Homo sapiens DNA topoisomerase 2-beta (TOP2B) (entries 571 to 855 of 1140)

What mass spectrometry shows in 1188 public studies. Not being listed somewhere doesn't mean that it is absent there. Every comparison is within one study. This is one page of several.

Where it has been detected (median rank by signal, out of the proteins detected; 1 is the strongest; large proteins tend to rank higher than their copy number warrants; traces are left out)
• intracellular in epithelial cells (Pseudomonas aeruginosa with Homo sapiens) — rank 2000 of 4200 (1 study)
• exocrine pancreas — rank 2400 of 5800 (2 studies, 2100 to 2600)
• colon goblet cells — rank 2500 of 6800 (1 study)
• bone marrow mesenchymal stromal cells — rank 2200 of 4800 (2 studies, 2100 to 2200)
• ES-2 cells — rank 2200 of 4800 (1 study)
• A1847 cells — rank 2100 of 4400 (1 study)
• jejunal enteroids — rank 2600 of 6700 (1 study)
• lung — rank 2400 of 5800 (5 studies, 1100 to 2800)
• HFF-1 cells (Homo sapiens with Monkeypox virus) — rank 1700 of 3000 (1 study)
• UPMM3 cells — rank 1800 of 3200 (1 study)
• cartilage chondrocytes — rank 1800 of 3100 (1 study)
• THP-1 cells (Homo sapiens with Mycobacterium marinum) — rank 1700 of 3100 (1 study)
• NUGC cells — rank 1500 of 2200 (1 study)
• intrahepatic cholangiocarcinoma cell lines — rank 1600 of 2700 (1 study)
• RT-112 cells — rank 1600 of 2600 (1 study)
• triple-negative breast cancer cells — rank 1500 of 2300 (1 study)
• NCI-H2030 cells — rank 2400 of 5600 (2 studies, 2300 to 2500)
• AC16 cells — rank 2600 of 6500 (2 studies, 700 to 4400)
• skeletal muscle myotubes — rank 1800 of 3300 (1 study)
• colon — rank 2100 of 4400 (4 studies, 1400 to 2300)
• Panc 10.05 cells — rank 2400 of 5500 (1 study)
• articular chondrocytes — rank 2800 of 7200 (1 study)
• anterior lens capsule — rank 2400 of 5500 (1 study)
• hepatocytes — rank 2200 of 4800 (4 studies, 1700 to 2500)
• RD cells (Homo sapiens with Enterovirus A71) — rank 1700 of 2600 (1 study)
• 92-1 cells — rank 1800 of 2900 (1 study)
• blood outgrowth endothelial cells — rank 3000 of 8300 (1 study)
• ileum — rank 2000 of 3500 (1 study)
• Caco-2 cells — rank 2700 of 6800 (3 studies, 630 to 3700)
• A549-ACE2 cells (Homo sapiens with Severe acute respiratory syndrome-related coronavirus) — rank 2500 of 5700 (1 study)
• germinal vesicle oocytes — rank 2600 of 6000 (1 study)
• H1299 cells — rank 2600 of 5900 (2 studies, 2300 to 2800)
• Panc-1 cells — rank 2700 of 6600 (5 studies, 850 to 3300)
• H9 embryonic stem cells — rank 2300 of 4600 (1 study)
• temporal cortex — rank 2300 of 4800 (2 studies, 1500 to 3100)
• liver — rank 2300 of 4700 (12 studies, middle half 1800 to 2400)
• nasal epithelium ALI culture — rank 2200 of 4300 (1 study)
• SK-N-BE(2)-C cells — rank 2300 of 4700 (1 study)
• internal thoracic artery endothelial cells — rank 1900 of 3000 (1 study)
• high-grade glioma — rank 2000 of 3500 (2 studies, 1000 to 3000)
• prostate cancer organoids — rank 2900 of 7100 (1 study)
• AC16 cells (Homo sapiens with Severe acute respiratory syndrome coronavirus 2) — rank 2200 of 4400 (1 study)
• carotid atherosclerotic plaque — rank 2300 of 4400 (1 study)
• HCT-15 cells — rank 2500 of 5400 (1 study)
• cardiac fibroblasts — rank 1700 of 2400 (1 study)
• NCH82 cells — rank 1800 of 2600 (1 study)
• skin organoid epidermis — rank 2900 of 7100 (1 study)
• bronchial epithelial cells (Homo sapiens with Severe acute respiratory syndrome-related coronavirus) — rank 2500 of 5400 (1 study)
• melanoma — rank 3000 of 7300 (3 studies, 1100 to 3300)
• olfactory mucosa — rank 2000 of 3300 (1 study)
• VL-17A cells — rank 2700 of 6100 (1 study)
• kidney tubules — rank 2500 of 5000 (1 study)
• mitral valve — rank 1900 of 3000 (1 study)
• bronchial epithelial cells — rank 2400 of 4600 (2 studies, 2300 to 2400)
• A431 cells — rank 3100 of 8000 (2 studies, 2100 to 4200)
• medulla oblongata — rank 1900 of 2900 (1 study)
• mature monocyte-derived dendritic cells (Homo sapiens with human herpesvirus 2) — rank 2200 of 3800 (1 study)
• meninges — rank 2000 of 3100 (1 study)
• bone marrow stromal stem cells — rank 2200 of 3700 (1 study)
• glioblastoma primary cells — rank 2000 of 3200 (1 study)
• nasal epithelium ALI culture (Homo sapiens with Severe acute respiratory syndrome coronavirus 2) — rank 2400 of 4300 (1 study)
• bronchoalveolar lavage fluid — rank 2400 of 4600 (1 study)
• trophectoderm stem cells — rank 2000 of 3000 (1 study)
• myocardium — rank 2800 of 6000 (1 study)
• meibomian gland carcinoma cells — rank 2300 of 3800 (1 study)
• olfactory neuroepithelial cells — rank 2000 of 2900 (1 study)
• BeWo b30 cells — rank 2400 of 4000 (1 study)
• H1792 cells — rank 2000 of 2900 (1 study)
• aortic smooth muscle cells — rank 2700 of 5300 (1 study)
• UPMM2 cells — rank 2000 of 3000 (1 study)
• oral squamous cell carcinoma — rank 2500 of 4600 (1 study)
• keratinocytes — rank 2400 of 4100 (4 studies, 2200 to 2700)
• bronchial epithelial cells (Homo sapiens with Severe acute respiratory syndrome coronavirus 2) — rank 2800 of 5400 (1 study)
• A431/CCKBR cells — rank 2300 of 3500 (1 study)
• colon cancer cells — rank 3000 of 6100 (1 study)
• limbal epithelial stem cells — rank 2400 of 4100 (1 study)
• heart left ventricle — rank 3100 of 6800 (2 studies, 2900 to 3400)
• SCC-25 cells — rank 2200 of 3300 (1 study)
• olfactory bulb — rank 2200 of 3300 (1 study)
• left ventricle — rank 3000 of 6200 (3 studies, 1500 to 3100)
• monocyte-derived mature dendritic cells (Homo sapiens with Human alphaherpesvirus 1) — rank 2400 of 3900 (1 study)
• monocyte-derived mature dendritic cells — rank 2400 of 3900 (1 study)
• right atrium — rank 2800 of 5300 (1 study)
• mature monocyte-derived dendritic cells (Homo sapiens with human herpesvirus 1) — rank 2400 of 3800 (1 study)
• microglia — rank 3400 of 7200 (1 study)
• coronary artery smooth muscle cells — rank 2500 of 3800 (1 study)
• stratum corneum — rank 2400 of 3500 (1 study)
• paraganglioma — rank 2400 of 3500 (1 study)
• SCaBER cells — rank 3000 of 5400 (1 study)
• mammary epithelial and breast cancer cell lines — rank 2700 of 4300 (1 study)
• interventricular septum — rank 3000 of 5400 (1 study)
• monocyte-derived mature dendritic cells (Homo sapiens with Human alphaherpesvirus 2) — rank 2500 of 3900 (1 study)
• lymphoma cell lines — rank 3900 of 9100 (1 study)
• jejunal mucosa — rank 3300 of 6400 (1 study)
• telencephalic organoids — rank 3200 of 5900 (1 study)
• KM12SM cells — rank 3500 of 6700 (1 study)
• parietal cortex — rank 2600 of 3700 (1 study)
• mature monocyte-derived dendritic cells — rank 2600 of 3800 (1 study)
• jejunal enterocytes — rank 3300 of 6200 (1 study)
• intestinal organoid monolayers (Homo sapiens with microbial community) — rank 3400 of 6300 (1 study)
• skeletal muscle — rank 2900 of 4600 (2 studies, 2900 to 3000)
• bile duct — rank 3000 of 4600 (1 study)
• left atrium — rank 3200 of 5300 (1 study)
• CA1 region of hippocampus — rank 3200 of 5300 (1 study)
• NCI-H292 cells — rank 3400 of 6000 (1 study)
• trophoblast stem cells — rank 3300 of 5200 (2 studies, 2500 to 4000)
• OECM-1 cells — rank 3700 of 6700 (1 study)
• differentiated neural progenitor cells — rank 3500 of 5900 (1 study)
• substantia nigra — rank 3400 of 5200 (1 study)
• CaOV3 cells — rank 3400 of 5000 (1 study)
• perirhinal cortex — rank 3400 of 4900 (1 study)
• thoracic aorta — rank 4200 of 6800 (1 study)
• kidney cortex — rank 4000 of 6200 (1 study)
• EBC-1 cells — rank 4500 of 7100 (1 study)
• SaOS-2 cells — rank 4600 of 7000 (1 study)

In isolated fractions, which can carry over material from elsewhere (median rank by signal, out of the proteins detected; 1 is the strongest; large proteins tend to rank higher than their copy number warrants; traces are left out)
• RS4;11 cells, cell surface — rank 11 of 2600 (1 study)
• REH cells, nucleus — rank 9 of 1400 (1 study)
• Huh7 cells, nucleus — rank 34 of 4200 (1 study)
• fibroblasts, nucleus (Homo sapiens with Murine respirovirus) — rank 49 of 6600 (1 study)
• fibroblasts, nucleus — rank 51 of 6600 (1 study)
• BEL-1 cells, cell surface — rank 33 of 2300 (1 study)
• REH cells, cell surface — rank 33 of 2300 (1 study)
• BV-173 cells, cell surface — rank 37 of 2500 (1 study)
• SUP-B15 cells, cell surface — rank 37 of 2300 (1 study)
• RPE-1 cells, cell-derived extracellular matrix — rank 31 of 1200 (1 study)
• KBM-7 cells, chromatin — rank 59 of 3200 (1 study)
• RPE1 cells, chromatin — rank 74 of 4600 (1 study)
• fetal cortex cerebroids, insoluble extracellular matrix fraction — rank 59 of 2500 (1 study)
• HEK293 cells, chromatin — rank 83 of 4500 (1 study)
• TOM-1 cells, cell surface — rank 67 of 2300 (1 study)
• KOPN-8 cells, cell surface — rank 65 of 2100 (1 study)
• SEM cells, cell surface — rank 73 of 2400 (1 study)
• BLaER1 cells, chromatin — rank 180 of 4800 (1 study)
• HAP1 cells, nucleus — rank 130 of 2400 (1 study)
• HEK293 cells, Sarkosyl-soluble fraction — rank 160 of 3300 (1 study)
• MOLM-13 cells, mitochondria — rank 140 of 2100 (1 study)
• HL-60 cells, nucleus — rank 130 of 1600 (2 studies, 19 to 230)
• fetal cortex cerebroids, cellular CHAPS-soluble fraction — rank 170 of 2700 (1 study)
• U2OS cells, chromatin — rank 190 of 3600 (2 studies, 140 to 240)
• HEK293 cells, nucleus — rank 120 of 1200 (1 study)
• HEK293T cells, microsomes — rank 300 of 6400 (1 study)
• iPSC-derived cortical neurons, insoluble fraction — rank 220 of 3200 (1 study)
• iPSC-derived cardiac fibroblast matrix, decellularized extracellular matrix — rank 300 of 5700 (1 study)
• metastatic melanoma tissue, extracellular vesicles — rank 310 of 6000 (1 study)
• kidney organoids, extracellular matrix — rank 240 of 3500 (1 study)
• EBV B lymphoblastoid cells, cell surface — rank 220 of 2700 (1 study)
• fetal cortex cerebroids, soluble ECM fraction — rank 220 of 2800 (1 study)
• HEK293T cells, FUS droplets — rank 210 of 2400 (1 study)
• Jurkat cells, extracellular vesicles — rank 190 of 1600 (1 study)
• lung fibroblasts, extracellular matrix — rank 140 of 850 (1 study)
• Jurkat cells, nucleus — rank 220 of 1900 (1 study)
• RPE1 cells, DNA-protein cross-links — rank 250 of 2200 (1 study)
• AMO-1 cells, cell surface — rank 300 of 3000 (2 studies, 260 to 350)
• HEK293F cells, nucleus — rank 400 of 5100 (1 study)
• foreskin fibroblasts, nucleus — rank 380 of 4500 (1 study)
• naive pluripotent stem cells, chromatin — rank 440 of 5600 (1 study)
• DiFi cells, extracellular nanoparticles — rank 220 of 1300 (1 study)
• fibroblasts, organelles — rank 500 of 6700 (1 study)
• HCT116 cells, nucleoli — rank 200 of 970 (1 study)
• SU-DHL-5 cells, chromatin — rank 410 of 3400 (1 study)
• coronary artery endothelial cells, nucleus — rank 240 of 1200 (1 study)
• MM.1S cells, cell surface — rank 400 of 2900 (1 study)
• HD-MB03 cells, nucleus — rank 370 of 2200 (1 study)
• H1299 cells, nuclear inclusions — rank 500 of 3300 (1 study)
• MCF7 cells, membrane and organelle fraction — rank 380 of 1800 (1 study)
• K562 cells, lysosomes — rank 540 of 3700 (1 study)
• RPMI 8226 cells, cell surface — rank 480 of 2900 (2 studies, 320 to 640)
• Huh7 cells, polysomes — rank 290 of 990 (1 study)
• Huh7 cells, polysomes (Homo sapiens with Poliovirus) — rank 290 of 990 (1 study)
• fibroblasts, organelles (Homo sapiens with Murine respirovirus) — rank 770 of 6700 (1 study)
• HBEC34-KT cells, culture medium — rank 720 of 5000 (1 study)
• engineered vascular tissue, ECM-enriched extract (guanidine) — rank 940 of 7800 (1 study)
• A549 cells, nucleus — rank 420 of 1500 (1 study)
• cerebral cortex, microvessels — rank 830 of 6100 (1 study)
• NCCIT cells, membranes — rank 630 of 3400 (1 study)
• U2OS cells, nucleus — rank 520 of 2300 (2 studies, 300 to 740)
• L363 cells, cell surface — rank 610 of 3000 (1 study)
• PC-3 cells, extracellular vesicles — rank 680 of 3600 (1 study)
• SH-SY5Y cells, extracellular neuromelanin-like granules — rank 490 of 1900 (1 study)
• ARH-77 cells, cell surface — rank 570 of 2500 (1 study)
• HCT116 cells, nucleus — rank 630 of 3100 (4 studies, 180 to 910)
• PNT2 cells, membranes — rank 630 of 3000 (1 study)
• HEK293 cells, nucleoplasm — rank 710 of 3700 (2 studies, 590 to 840)
• SK-BR-3 cells, membranes — rank 620 of 2500 (1 study)
• SH-SY5Y cells, cell surface — rank 600 of 2300 (1 study)
• glioblastoma cells, mitochondria-associated membranes — rank 1100 of 7500 (1 study)
• kidney organoids, cellular fraction — rank 840 of 4100 (1 study)
• LNCaP cells, extracellular vesicles — rank 830 of 3800 (1 study)
• KG-1a cells, SMA-resistant membranes — rank 690 of 2700 (1 study)
• K562 cells, lysosomal insoluble fraction — rank 810 of 3600 (1 study)
• IMR-90 cells, insoluble fraction — rank 1200 of 7300 (1 study)
• MOLM-14 cells, extracellular vesicles — rank 840 of 2800 (1 study)
• BEAS-2B cells, nucleus — rank 960 of 3600 (1 study)
• brain microvascular endothelial cells, extracellular vesicles — rank 860 of 2900 (1 study)
• retinal pigment epithelium, mitochondria-enriched fraction — rank 1100 of 4100 (1 study)
• HEK293T cells, extracellular vesicles — rank 1100 of 4200 (1 study)
• angular gyrus, sarkosyl-insoluble fraction — rank 2200 of 7500 (1 study)

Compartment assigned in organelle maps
• chromatin — U2OS cells, THP-1 cells, CFBE41o- cells, A549 cells
• nucleus — NCI-H1975 cells, NCI-H2009 cells, NCI-H727 cells, liver, HEK293 cells, SGBS adipocytes, SGBS preadipocytes, iNeurons

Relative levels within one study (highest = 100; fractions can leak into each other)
• MCF7 cells 100, LCC2 cells 91, HCC1187 cells 88, HCC1569 cells 60, down to HCC1937 cells 46
• MDA-MB-453 cells 100, SUM185PE cells 75, HCC1599 cells 60, HCC2157 cells 47, down to HCC1937 cells 34
• cortical neurons 100, neural progenitor cells 38, induced pluripotent stem cells 24
• Kupffer cells 100, hepatic stellate cells 22, liver sinusoidal endothelial cells 20, hepatocytes 9
• induced pluripotent stem cells 100, RKO cells 83, HT-29 cells 46
• embryonic stem cells 100, embryoid bodies 85, foreskin fibroblasts 55
• RS4;11 cells cell surface 100, REH cells cell surface 67, SUP-B15 cells cell surface 48, BV-173 cells cell surface 37, down to EBV B lymphoblastoid cells cell surface 7
• RS4;11 cells 100, THP-1 cells 72, Mono-Mac-6 cells 62, MM6 cells 60, down to SD-1 cells 19
• RPMI-7951 cells 100, SH-4 cells 58, G-361 cells 54, SK-MEL-1 cells 43, down to SK-MEL-3 cells 32
• RCH-ACV cells 100, COG-LL-402h cells 88, COG-LL-319h cells 72, SUP-B15 cells 69, down to CCRF-SB cells 7
• KYSE-270 cells 100, COR-L24 cells 57, TT cells 48, SU.86.86 cells 46
• induced pluripotent stem cells 100, iPSC-derived endothelial cells 24, HUVEC 16
• Jurkat cells 100, HEK293T cells 56, SK-N-AS cells 24, CAL-33 cells 22
• stromal vascular fraction 100, white adipose tissue 41, adipocytes 38
• HEK293T cells 100, U2OS cells 80, RPE1 cells 71, HCT116 cells 46
• Hep3B cells 100, SNU-182 cells 71, HepG2 cells 64, HuH-6 cells 48, down to SNU-387 cells 23
• Jurkat cells 100, MCF7 cells 98, K562 cells 85, NCI-H1975 cells 83, down to A431 cells 36
• HPAC cells 100, MIA PaCa-2 cells 62, AsPC-1 cells 61, SW1990 cells 40, down to Panc 10.05 cells 22
• Jurkat cells 100, A549 cells 58, K562 cells 56, U2OS cells 35, down to LNCaP cells 13
• Hep3B cells 100, SNU-182 cells 71, HepG2 cells 64, Huh-6 cells 48, down to SNU-387 cells 23
• NIH:OVCAR-3 cells 100, OVSAHO cells 94, IGROV1 cells 81, A2780 cells 76, down to CaOV3 cells 29
• fractions of neural stem cells: nucleus 100, cytosol 5, whole 4
• MOLM-16 cells 100, NOMO-1 cells 44, K562 cells 24
• fractions of HEK293T cells: whole 100, microsomes 83, REEP5-positive ER membrane vesicles 44
• fractions of MDA-MB-231 cells: small extracellular vesicles 100, large extracellular vesicles 35, blebbisomes 33, motile vesicles 26

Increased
• riboflavin-deficient vs 1 µM riboflavin medium, 144 h, in human A375 melanoma cells: 2x (n=5)
• triple-negative breast tumor vs matched adjacent non-tumor tissue, in surgically resected breast tissue from patients with triple-negative breast cancer: 1.7x (n=9)
• BT-549 triple-negative breast cancer cells vs non-tumorigenic MCF-10A cells, in human BT-549 breast cancer cells vs human MCF-10A breast epithelial cells: 1.7x (n=9)
• day 25 vs day 0 of differentiation, in human cerebral organoids derived from stem cells: 1.5x (n=4)
• neurons vs neural progenitor cells, in cortical neurons differentiated from human induced pluripotent stem cells vs neural progenitor cells differentiated from human induced pluripotent stem cells: 2.3x (n=6)
• cortical organoids (IDMA medium) vs undifferentiated iPSCs, in 10-week cortical organoids differentiated from human induced pluripotent stem cells vs human induced pluripotent stem cells (UCLiOO017-A-1 line): 2.3x (n=3)
• cortical organoids (BrainPhys medium) vs undifferentiated iPSCs, in 10-week cortical organoids differentiated from human induced pluripotent stem cells vs human induced pluripotent stem cells (UCLiOO017-A-1 line): 1.7x (n=3)
• WEHI-092 (10 µM, 6 h) vs DMSO, in human DLD-1 colorectal cancer cells: 1.5x (n=5)
• WEHI-092 (6 h) vs DMSO, in human DLD-1 colorectal adenocarcinoma cells: 1.5x (n=5)
• heat shock vs control, in crude chromatin fraction of human HEK293 cells: 2.1x (n=3)
• heat shock followed by recovery vs control, in crude chromatin fraction of human HEK293 cells: 2x (n=3)
• YME1L siRNA vs control siRNA, in wild type, in mitochondria isolated from human HEK293 cells: 2x (n=3)
• TSPAN3 overexpression vs CD63 overexpression, in extracellular vesicles from human HEK-293T cells: 2x (n=3)
• day 7 of neuronal induction vs undifferentiated iPSCs, in human iPSC-derived cells carrying doxycycline-inducible NGN2, cultured feeder-free: 1.8x (n=3)
• day 14 of neuronal induction vs undifferentiated iPSCs, in human iPSC-derived cells carrying doxycycline-inducible NGN2, cultured feeder-free: 1.7x (n=3)
• iPSC 201B7 vs parental dermal fibroblasts, in human induced pluripotent stem cells 201B7 vs human dermal fibroblasts HDF1388 in culture: 2.6x (n=3)
• day 5 vs day 0 of doxycycline-induced NGN3 differentiation, in human NGN3-inducible iPSC-derived neurons (NGN3m line) differentiated in culture: 2.5x (n=3)
• day 5 vs day 3 of doxycycline-induced NGN3 differentiation, in human NGN3-inducible iPSC-derived neurons (NGN3m line) differentiated in culture: 1.7x (n=3)
• differentiation day 1 (24 h) vs proliferating myoblasts (day -1), in immortalized human KM155C25 skeletal muscle satellite cells: 1.3x (n=3)
• differentiation day 2 (48 h) vs proliferating myoblasts (day -1), in immortalized human KM155C25 skeletal muscle satellite cells: 1.4x (n=3)
• differentiation day 3 (72 h) vs proliferating myoblasts (day -1), in immortalized human KM155C25 skeletal muscle satellite cells: 1.3x (n=3)
• hepatocellular carcinoma tumor vs adjacent non-tumor tissue, in liver tissue from patients with hepatocellular carcinoma: 2x (n=124)
• lymphocyte-rich hepatocellular carcinoma vs adjacent normal tissue, in formalin-fixed paraffin-embedded liver tissue from patients with hepatocellular carcinoma: 2.3x (n=13)
• bicalutamide-resistant vs parental, in human LNCaP prostate cancer cells grown as 3D organoids in matrix: 2.4x (n=4)
• apalutamide-resistant vs parental, in human LNCaP prostate cancer cells grown as 3D organoids in matrix: 2.1x (n=4)
• large cell neuroendocrine carcinoma vs adenocarcinoma, in early-stage non-small cell lung cancer tumours: 1.4x (n=10)
• human plasma-like medium vs conventional DMEM, both in 2D culture, in human MCF-7 breast cancer cells: 1.5x (n=4)
• long-term estrogen-deprived (LTED) vs parental, both serum-starved and unstimulated, in human MCF7 breast cancer cells: 1.8x (n=3)
• long-term estrogen-deprived (LTED) cells in their own estrogen-free medium vs parental cells in normal medium, in human MCF7 breast cancer cells: 2.1x (n=3)
• tamoxifen-resistant (TAMR) cells with 4-hydroxytamoxifen vs parental cells in normal medium, in human MCF7 breast cancer cells: 1.5x (n=3)
• PRLX-93936 (500 nM, 10 h) vs DMSO, in human PANC-1 pancreatic cancer cells: 1.6x (n=3)
• PC3 prostate cancer cells vs benign RWPE-1 cells, both in MEM, in human PC3 prostate cancer cells vs human RWPE-1 benign prostate epithelial cells: 1.5x (n=3)
• 10 µM TBBPA vs DMSO (8 days), in in vitro differentiated human SGBS adipocytes: 1.7x (n=4)
• retinoic acid in 10% FBS for 6 days vs undifferentiated, in human SH-SY5Y neuroblastoma cells: 1.8x (n=3)
• retinoic acid then retinoic acid plus TPA in 10% FBS for 6 days vs undifferentiated, in human SH-SY5Y neuroblastoma cells: 2x (n=3)
• retinoic acid in 3% FBS for 6 days vs undifferentiated, in human SH-SY5Y neuroblastoma cells: 1.6x (n=3)
• 2 days after wounding vs 1 day after wounding, in full-thickness skin biopsies from leg wounds of healthy older adults: 1.6x (n=14)
• 7 days after wounding vs 1 day after wounding, in full-thickness skin biopsies from leg wounds of healthy older adults: 1.6x (n=14)
• 8 days vs 0 min of differentiation, in human pluripotent stem cells differentiating into cerebral organoids: 1.4x (n=4)
• SW620 vs SW480 cells, in human SW620 colorectal adenocarcinoma cells vs human SW480 colorectal adenocarcinoma cells: 1.4x (n=3)
• Pladienolide B (1.5 nM, 48 h) vs untreated, in human SW620 colorectal adenocarcinoma cells: 1.4x (n=3)
• TNF plus cycloheximide (24 h) vs before treatment, in culture supernatant of human THP-1 cells: 3.2x (n=4)
• DON vs untreated, in human U1 promonocytic cells latently infected with HIV-1: 1.5x (n=3)
• DON plus prostratin vs untreated, in human U1 promonocytic cells latently infected with HIV-1: 1.5x (n=3)
• TNF plus Smac mimetic plus IDN-6556 (3 h) vs untreated, in culture supernatant of human U937 cells: 3.6x (n=4)
• TNF plus Smac mimetic (7 h) vs untreated, in culture supernatant of human U937 cells: 5.1x (n=4)
• TNF plus Smac mimetic plus IDN-6556 (7 h) vs untreated, in culture supernatant of human U937 cells: 13x (n=4)
• IDN-6556 added to TNF plus Smac mimetic (7 h), in culture supernatant of human U937 cells: 2.2x (n=4)
• DON vs untreated, in human U937 promonocytic cells: 1.5x (n=3)
• DON plus prostratin vs untreated, in human U937 promonocytic cells: 1.5x (n=3)

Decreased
• CR-1-31-B (10 nM, 36 h) vs DMSO, in human A375 melanoma cells: 1.5x (n=4)
• CR-1-31-B (10 nM, 36 h) vs DMSO, in BRAF-inhibitor-resistant human A375R melanoma cells selected with PLX4032: 1.7x (n=4)
• EBV infection (2 days) vs uninfected, in primary B cells isolated from human peripheral blood and cultured: 1.6x (n=3)
• EBV infection (4 days) vs uninfected, in primary B cells isolated from human peripheral blood and cultured: 1.8x (n=3)
• EBV infection (7 days) vs uninfected, in primary B cells isolated from human peripheral blood and cultured: 1.7x (n=3)
• EBV infection (14 days) vs uninfected, in primary B cells isolated from human peripheral blood and cultured: 1.7x (n=3)
• EBV infection (28 days) vs uninfected, in primary B cells isolated from human peripheral blood and cultured: 1.7x (n=3)
• 24 h after induction vs uninduced, both DMSO vehicle, in chromatin fraction of human BLaER1 cells: 2.3x (n=3)
• paraquat (100 µM, 24 h) vs untreated, in primary human brain microvascular endothelial cells: 2.5x (n=3)
• 96 h after BCR stimulation vs before stimulation, in primary chronic lymphocytic leukemia B cells from peripheral blood of patients, cultured ex vivo: 1.6x (n=6)
• differentiated cells vs stem cells, in differentiated epithelial cells of human colon organoids grown in vitro vs stem cells of human colon organoids grown in vitro: 1.5x (n=3)